# Ogdh (2-oxoglutarate dehydrogenase complex component E1), Mus musculus (entries 1 to 287 of 574)

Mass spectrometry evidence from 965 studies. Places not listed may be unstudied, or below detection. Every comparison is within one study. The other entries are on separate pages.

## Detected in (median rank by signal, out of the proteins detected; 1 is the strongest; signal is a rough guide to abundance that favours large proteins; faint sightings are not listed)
colon epithelium (Mus musculus with Citrobacter rodentium) [no. 28 of 6300 (1 study)]
heart infarct border zone [no. 21 of 2900 (1 study)]
brown adipose tissue [no. 33 of 3800 (12 studies, middle half 16 to 42)]
diaphragm [no. 45 of 6100 (1 study)]
left atrium [no. 44 of 5300 (2 studies, 20 to 68)]
right atrium [no. 48 of 5500 (2 studies, 24 to 71)]
left ventricle [no. 44 of 4600 (7 studies, 16 to 93)]
kidney tubules [no. 58 of 6100 (2 studies, 47 to 70)]
alveolar type 2 cells [no. 50 of 3700 (1 study)]
sperm [no. 54 of 4200 (3 studies, 46 to 160)]
heart left ventricle [no. 42 of 2500 (8 studies, middle half 32 to 65)]
adipose tissue [no. 68 of 6500 (1 study)]
gastric epithelial cells [no. 57 of 4400 (1 study)]
cardiomyocytes [no. 39 of 1800 (3 studies, 22 to 64)]
heart [no. 57 of 3300 (40 studies, middle half 29 to 93)]
rectus femoris muscle [no. 53 of 2700 (1 study)]
muscle [no. 61 of 3500 (3 studies, 40 to 78)]
colon epithelial cells [no. 72 of 4700 (5 studies, 40 to 840)]
right ventricle [no. 79 of 4800 (4 studies, 25 to 97)]
Y1 cells [no. 67 of 3400 (1 study)]
mixed forebrain culture [no. 78 of 3300 (1 study)]
late 2-cell embryo [no. 99 of 5200 (2 studies, 67 to 130)]
Purkinje cells [no. 71 of 2600 (1 study)]
proximal colon [no. 110 of 5900 (1 study)]
late 1-cell embryo [no. 110 of 5200 (2 studies, 71 to 140)]
kidney [no. 100 of 4600 (29 studies, middle half 43 to 170)]
distal colon [no. 120 of 6000 (1 study)]
ventral tegmental area [no. 90 of 3200 (1 study)]
triceps brachii muscle [no. 72 of 2000 (1 study)]
pulmonary artery smooth muscle cells [no. 78 of 2200 (1 study)]
glomerulus [no. 110 of 4200 (5 studies, 50 to 590)]
type II pneumocytes [no. 69 of 1600 (1 study)]
extensor digitorum longus muscle [no. 100 of 3400 (2 studies, 45 to 160)]
morula [no. 94 of 2400 (4 studies, 68 to 420)]
germinal vesicle oocytes [no. 120 of 3800 (2 studies, 100 to 140)]
submandibular gland [no. 120 of 3900 (1 study)]
reprogrammed hepatocytes [no. 120 of 3800 (1 study)]
skeletal muscle fibers [no. 77 of 1500 (3 studies, 59 to 190)]
blastocyst [no. 130 of 4200 (5 studies, 58 to 330)]
skeletal muscle [no. 110 of 3200 (17 studies, middle half 90 to 170)]
cecum [no. 130 of 4200 (1 study)]
circle of Willis [no. 130 of 4000 (1 study)]
oocytes and preimplantation embryos [no. 100 of 2600 (1 study)]
B16 cells [no. 160 of 5600 (1 study)]
small intestine epithelium [no. 140 of 4200 (2 studies, 120 to 150)]
MII oocytes [no. 130 of 3800 (4 studies, 71 to 290)]
kidney (Mus musculus with Mouse kidney parvovirus) [no. 99 of 2100 (1 study)]
thalamus [no. 160 of 5200 (2 studies, 120 to 190)]
glomerular endothelial cells [no. 140 of 4000 (1 study)]
flexor digitorum brevis muscle [no. 94 of 1700 (1 study)]
pancreatic islets [no. 180 of 5500 (7 studies, 130 to 400)]
plantaris muscle [no. 41 of 300 (1 study)]
8-cell embryo [no. 100 of 1900 (4 studies, 60 to 110)]
liver endothelial cells [no. 150 of 4100 (1 study)]
bone marrow inflammatory monocytes [no. 200 of 6700 (1 study)]
tibialis anterior muscle [no. 110 of 1900 (4 studies, 66 to 140)]
soleus muscle [no. 130 of 2700 (9 studies, middle half 55 to 170)]
glomeruli [no. 250 of 9700 (1 study)]
preosteoclasts [no. 190 of 5600 (1 study)]
4-cell embryo [no. 110 of 1700 (4 studies, 73 to 120)]
aortic root [no. 130 of 2400 (1 study)]
mesangial cells [no. 150 of 3500 (1 study)]
lung fibroblasts [no. 220 of 7100 (1 study)]
2-cell embryo [no. 110 of 1800 (2 studies, 110 to 120)]
thoracic aorta [no. 180 of 4400 (2 studies, 76 to 290)]
stomach [no. 240 of 7700 (3 studies, 230 to 470)]
cerebral cortex [no. 180 of 4400 (16 studies, middle half 110 to 310)]
dorsal root ganglion macrophages [no. 120 of 1900 (1 study)]
subcutaneous adipose tissue [no. 220 of 6200 (2 studies, 160 to 280)]
1-cell embryo [no. 130 of 2000 (2 studies, 120 to 140)]
intestinal epithelial cells [no. 250 of 7300 (1 study)]
colon (Mus musculus with Citrobacter rodentium) [no. 200 of 4700 (1 study)]
brain [no. 190 of 4400 (46 studies, middle half 140 to 320)]
spinal cord neural stem cells [no. 220 of 5400 (1 study)]
brain endothelial cells [no. 160 of 3100 (7 studies, 67 to 250)]
dentate gyrus [no. 180 of 3800 (2 studies, 130 to 240)]
KP-1 cells [no. 180 of 3600 (1 study)]
metaphase II oocytes [no. 120 of 1600 (1 study)]
prefrontal cortex [no. 230 of 5600 (4 studies, 110 to 290)]
LLC cells [no. 230 of 5500 (1 study)]
large intestine [no. 270 of 7300 (1 study)]
olfactory bulb [no. 190 of 3600 (3 studies, 170 to 370)]
forebrain [no. 220 of 4700 (2 studies, 180 to 250)]
striatum [no. 220 of 4700 (11 studies, middle half 190 to 270)]
hippocampal slice culture [no. 140 of 1800 (1 study)]
B cells [no. 250 of 6000 (3 studies, 190 to 410)]
gastrocnemius muscle [no. 160 of 2300 (8 studies, middle half 140 to 170)]
colon [no. 190 of 3400 (11 studies, middle half 180 to 300)]
lung tumor [no. 230 of 5000 (2 studies, 220 to 240)]
medial prefrontal cortex [no. 160 of 2400 (1 study)]
cardiac outflow tract [no. 260 of 6200 (1 study)]
lung [no. 240 of 5000 (22 studies, middle half 140 to 400)]
mIMCD-3 cells [no. 240 of 5100 (2 studies, 170 to 320)]
B16-F10 cells [no. 300 of 7400 (1 study)]
hippocampus [no. 220 of 4000 (47 studies, middle half 180 to 330)]
bEnd.3 cells [no. 260 of 5300 (2 studies, 250 to 260)]
aortic arch [no. 140 of 1700 (3 studies, 130 to 190)]
cultured hippocampal neurons [no. 240 of 4400 (1 study)]
naive CD4+ T cells [no. 210 of 3500 (4 studies, 160 to 490)]
kidney glomerulus [no. 330 of 8800 (1 study)]
subcutaneous white adipose tissue [no. 280 of 6100 (3 studies, 220 to 490)]
dorsal root ganglion [no. 320 of 7900 (3 studies, 63 to 370)]
liver-recruited macrophages [no. 250 of 4600 (1 study)]
intestine [no. 280 of 6000 (4 studies, 110 to 890)]
alveolar macrophages [no. 230 of 4000 (1 study)]
TtT/GF cells [no. 160 of 2000 (1 study)]
KPK cells [no. 220 of 3700 (1 study)]
liver sinusoidal endothelial cells [no. 300 of 6500 (1 study)]
spinal cord [no. 210 of 3300 (6 studies, 160 to 470)]
spleen B cells [no. 290 of 5900 (2 studies, 270 to 310)]
gonadal adipose tissue [no. 300 of 6400 (1 study)]
aorta [no. 200 of 2800 (6 studies, 130 to 550)]
E0771 cells [no. 290 of 6000 (1 study)]
muscle-tendon junction [no. 220 of 3400 (1 study)]
embryo head [no. 330 of 7400 (1 study)]
jejunum [no. 260 of 4500 (4 studies, 86 to 320)]
osteoclasts [no. 230 of 3400 (1 study)]
heart endothelial cells [no. 110 of 820 (1 study)]
activated B cells [no. 350 of 7800 (2 studies, 190 to 500)]
colon enterocytes [no. 150 of 1500 (1 study)]
oocytes [no. 180 of 2000 (9 studies, middle half 120 to 210)]
MIN6 cells [no. 300 of 5600 (2 studies, 93 to 500)]
hippocampal graft (Homo sapiens with Mus musculus) [no. 350 of 7600 (1 study)]
visceral adipose tissue [no. 320 of 6300 (2 studies, 260 to 370)]
forebrain excitatory neurons [no. 270 of 4700 (1 study)]
quadriceps muscle [no. 220 of 3100 (3 studies, 75 to 460)]
activated CD4+ T cells [no. 270 of 4600 (2 studies, 170 to 370)]
spermatogonia [no. 310 of 5900 (2 studies, 260 to 360)]
back skin [no. 240 of 3600 (1 study)]
corpus callosum [no. 290 of 5100 (2 studies, 140 to 450)]
hippocampal neurons [no. 350 of 7300 (2 studies, 200 to 500)]
cortical neurons (Mus musculus with West Nile virus) [no. 290 of 4800 (1 study)]
colon absorptive progenitor cells [no. 170 of 1600 (1 study)]
hepatocellular carcinoma tumor [no. 140 of 1100 (1 study)]
fibroblasts [no. 340 of 6400 (2 studies, 290 to 380)]
dendritic cells [no. 99 of 560 (1 study)]
thymus [no. 370 of 7800 (3 studies, 190 to 500)]
lineage-negative bone marrow cells [no. 270 of 4000 (1 study)]
small intestine [no. 300 of 5200 (3 studies, 130 to 380)]
motor cortex [no. 190 of 2100 (1 study)]
lymph node fibroblastic reticular cells [no. 230 of 2800 (1 study)]
cerebellum [no. 260 of 3400 (13 studies, middle half 190 to 260)]
AML cells [no. 330 of 5600 (1 study)]
podocytes [no. 320 of 5500 (2 studies, 140 to 510)]
muscle satellite cells [no. 230 of 2700 (1 study)]
astrocytes [no. 370 of 6800 (2 studies, 310 to 430)]
blood progenitor cells [no. 420 of 8300 (1 study)]
brainstem [no. 320 of 5000 (2 studies, 240 to 410)]
bone marrow pro/pre-B cells [no. 300 of 4200 (1 study)]
spleen T cells [no. 260 of 3300 (1 study)]
cortical cultures (Mus musculus with Human alphaherpesvirus 1) [no. 290 of 4100 (1 study)]
ileum [no. 180 of 1600 (3 studies, 130 to 230)]
ventral mesencephalon [no. 180 of 1500 (1 study)]
cortical cultures [no. 300 of 4200 (1 study)]
intestinal organoids [no. 320 of 4600 (3 studies, 290 to 490)]
cortical thymic epithelial cells [no. 260 of 2900 (1 study)]
cortico-hippocampal neurons [no. 300 of 3800 (1 study)]
ovary [no. 400 of 6900 (2 studies, 140 to 660)]
sublingual gland [no. 300 of 3900 (1 study)]
NSC-34 cells [no. 390 of 6300 (1 study)]
skeletal muscle endothelial cells [no. 140 of 810 (1 study)]
bone marrow-derived dendritic cells (Mus musculus with Murine coronavirus) [no. 250 of 2600 (1 study)]
full-grown oocytes [no. 280 of 3200 (2 studies, 160 to 410)]
testis [no. 350 of 4800 (10 studies, middle half 290 to 470)]
medial forebrain bundle [no. 190 of 1500 (1 study)]
embryonic heart ventricle [no. 110 of 500 (1 study)]
neural retina [no. 400 of 6200 (2 studies, 310 to 500)]
splenic red pulp macrophages [no. 410 of 6400 (1 study)]
lung endothelial cells [no. 150 of 900 (1 study)]
LM3 cells [no. 390 of 5800 (1 study)]
epididymal white adipose tissue [no. 360 of 4800 (5 studies, 89 to 560)]
pancreatic beta cells [no. 270 of 2700 (2 studies, 130 to 410)]
caudate putamen [no. 200 of 1500 (1 study)]
colon secretory progenitor cells [no. 180 of 1100 (1 study)]
midbrain [no. 380 of 5100 (1 study)]
spleen [no. 460 of 7000 (10 studies, middle half 230 to 520)]
pericytes [no. 390 of 5000 (1 study)]
spinal cord stem cell cultures [no. 390 of 4900 (1 study)]
hypothalamus [no. 350 of 3900 (9 studies, middle half 230 to 500)]
Neuro-2a cells [no. 330 of 3500 (3 studies, 190 to 660)]
bone marrow [no. 440 of 6200 (3 studies, 370 to 690)]
trachea [no. 200 of 1300 (1 study)]
inhibitory forebrain neurons [no. 350 of 3800 (1 study)]
pelvis [no. 440 of 6100 (1 study)]
cecal submucosal edema [no. 260 of 2100 (1 study)]
colon crypt stem cells [no. 230 of 1600 (1 study)]
nucleus accumbens [no. 240 of 1700 (4 studies, 190 to 280)]
intestinal juice [no. 110 of 360 (1 study)]
naive CD8+ T cells [no. 400 of 4700 (2 studies, 330 to 480)]
cortex [no. 290 of 2500 (5 studies, 45 to 1700)]
frontal cortex [no. 380 of 4200 (3 studies, 350 to 390)]
lymph node T cells [no. 490 of 7000 (1 study)]
kidney medullary cells [no. 380 of 4200 (1 study)]
gonadal white adipocytes [no. 510 of 7600 (1 study)]
forearm bone [no. 480 of 6400 (1 study)]
NCU10K cells [no. 360 of 3600 (1 study)]
cerebral microvessels [no. 290 of 2300 (1 study)]
Th2 cells [no. 520 of 7200 (2 studies, 460 to 570)]
hepatocytes [no. 370 of 3600 (6 studies, 180 to 1200)]
reticulocytes [no. 280 of 2000 (1 study)]
femur [no. 490 of 6200 (1 study)]
paw skin [no. 520 of 6900 (2 studies, 390 to 650)]
preCFU-E bone marrow progenitors [no. 420 of 4400 (1 study)]
N9 microglia [no. 510 of 6300 (1 study)]
somites [no. 570 of 7500 (1 study)]
embryo [no. 480 of 5400 (2 studies, 140 to 820)]
spermatocytes [no. 550 of 7000 (1 study)]
bone marrow monocytes [no. 420 of 4100 (1 study)]
iKras PDAC cells [no. 470 of 5100 (1 study)]
ileum (Mus musculus with Schistosoma mansoni) [no. 220 of 1100 (1 study)]
neuroblastoma tumor [no. 600 of 8200 (2 studies, 510 to 690)]
calvaria [no. 450 of 4600 (1 study)]
gastruloids [no. 470 of 5000 (1 study)]
anterior presomitic mesoderm [no. 580 of 7500 (1 study)]
Ba/F3 cells [no. 470 of 4900 (3 studies, 270 to 500)]
peritoneal mast cells [no. 460 of 4700 (1 study)]
natural killer cells [no. 450 of 4600 (2 studies, 310 to 600)]
sciatic nerve [no. 540 of 6400 (5 studies, 110 to 900)]
activated splenocytes [no. 480 of 5000 (1 study)]
spinal cord macrophages [no. 630 of 8400 (1 study)]
preMegE bone marrow progenitors [no. 450 of 4200 (1 study)]
hippocampal CA pyramidal cell layer [no. 430 of 3800 (1 study)]
middle cerebral artery [no. 230 of 1100 (1 study)]
gonadal white adipose tissue [no. 230 of 1000 (1 study)]
kidney cortex [no. 290 of 1700 (2 studies, 57 to 520)]
lacrimal gland [no. 270 of 1500 (1 study)]
primary myoblasts [no. 500 of 5000 (2 studies, 100 to 900)]
peritoneal exudate cells [no. 490 of 4700 (1 study)]
small mesenteric artery [no. 240 of 1100 (1 study)]
J774A.1 cells [no. 550 of 5900 (1 study)]
periodontal ligament [no. 160 of 500 (1 study)]
superior mesenteric artery [no. 360 of 2400 (1 study)]
pancreatic epithelial cells [no. 530 of 5400 (1 study)]
tendon [no. 400 of 3000 (2 studies, 270 to 520)]
hematopoietic progenitor cells [no. 590 of 6600 (1 study)]
liver [no. 490 of 4500 (96 studies, middle half 270 to 670)]
blood myeloid cells [no. 570 of 6000 (1 study)]
Paneth cells (Mus musculus with Salmonella enterica) [no. 500 of 4600 (1 study)]
cortical neurons [no. 510 of 4900 (9 studies, middle half 340 to 560)]
Paneth cells [no. 500 of 4600 (1 study)]
blood basophils [no. 460 of 3700 (1 study)]
C2C12 myotubes [no. 460 of 3700 (4 studies, 100 to 1000)]
posterior presomitic mesoderm [no. 660 of 7400 (1 study)]
NIH-3T3 cells [no. 500 of 4300 (9 studies, middle half 450 to 560)]
retina [no. 420 of 3000 (16 studies, middle half 120 to 580)]
CD8+ T cells [no. 620 of 6500 (15 studies, middle half 390 to 960)]
pancreas [no. 540 of 4800 (4 studies, 240 to 900)]
leukemia stem cells [no. 600 of 6100 (2 studies, 570 to 640)]
MutuDC cells [no. 620 of 6400 (1 study)]
C2C12 cells [no. 610 of 6100 (2 studies, 500 to 720)]
primary hepatocytes [no. 550 of 4900 (2 studies, 410 to 700)]
T cells [no. 570 of 5100 (4 studies, 360 to 1100)]
immortalized macrophages [no. 470 of 3400 (2 studies, 370 to 580)]
primary neurons [no. 580 of 5000 (2 studies, 190 to 970)]
cortical astrocytes [no. 510 of 3900 (2 studies, 500 to 520)]
bone marrow-derived dendritic cells [no. 440 of 2900 (2 studies, 260 to 630)]
RAW264.7 cells [no. 580 of 4900 (5 studies, 520 to 1400)]
EpH4 cells [no. 360 of 1800 (1 study)]
forepaw [no. 500 of 3500 (1 study)]
bone marrow-derived macrophages [no. 500 of 3600 (13 studies, middle half 280 to 750)]
cytotoxic T cells [no. 690 of 6600 (5 studies, 610 to 760)]
ML-1 cells [no. 720 of 7000 (1 study)]
tenocytes [no. 690 of 6200 (1 study)]
retinal progenitor cells [no. 610 of 4700 (1 study)]
IMG microglial cells [no. 790 of 7700 (2 studies, 680 to 900)]
CD4+ T cells [no. 700 of 6100 (9 studies, middle half 400 to 890)]
dentate gyrus granule cell layer [no. 550 of 3700 (1 study)]
cancer-associated fibroblasts [no. 670 of 5500 (1 study)]
macrophages [no. 670 of 5500 (2 studies, 620 to 720)]
monocytic MDSCs [no. 390 of 1900 (1 study)]
BMA3.1A7 cells [no. 680 of 5500 (1 study)]
intestinal crypts [no. 560 of 3800 (2 studies, 460 to 670)]
microglia [no. 690 of 5600 (10 studies, middle half 590 to 910)]
hepatoma cells [no. 880 of 8600 (1 study)]
Hoxb8-derived macrophages [no. 690 of 5100 (2 studies, 430 to 950)]
carotid artery [no. 170 of 300 (1 study)]
intestinal smooth muscle [no. 300 of 960 (1 study)]
skin fibroblasts [no. 710 of 5400 (1 study)]
T-cell blasts [no. 630 of 4100 (1 study)]
MH22a cells [no. 780 of 6300 (1 study)]
neural stem cells [no. 590 of 3600 (4 studies, 65 to 1600)]
BV-2 cells [no. 770 of 6000 (5 studies, 500 to 1300)]
embryonic cerebral cortex [no. 780 of 6200 (2 studies, 730 to 840)]
lung neutrophils [no. 630 of 4000 (2 studies, 160 to 1100)]
cultured microglia [no. 850 of 7000 (1 study)]
head [no. 780 of 5800 (1 study)]
MPC3 cells [no. 520 of 2500 (1 study)]